# CHLRE_08g384750v5, Alpha-amylase in Chlamydomonas reinhardtii

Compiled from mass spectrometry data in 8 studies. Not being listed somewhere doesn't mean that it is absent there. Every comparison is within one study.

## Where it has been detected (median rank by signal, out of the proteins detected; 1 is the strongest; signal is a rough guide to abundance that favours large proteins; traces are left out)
cultured cells  rank 1700 of 4000 (6 studies, 670 to 2100)

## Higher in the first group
Chlamydomonas reinhardtii CC-4349 cells grown photoautotrophically; very low CO2 (24 h) vs high CO2, in wild type: 4.5-fold (n=6)
Chlamydomonas reinhardtii CC-4349 cells grown photoautotrophically; very low CO2 (24 h) vs high CO2, in CP12 deletion mutant: 4.5-fold (n=6)

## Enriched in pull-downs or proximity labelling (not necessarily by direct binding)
anti-HA pull-downs of plastid ribosomes (uL5c-HA) from Chlamydomonas reinhardtii CC-1690 cells vs anti-HA pull-downs from Chlamydomonas reinhardtii CC-1690 cells without HA-tagged protein; uL5c-HA pull-down vs untagged control, both after 180 min at 40 °C: quantified only in L5-HA 180 min heat (n=3)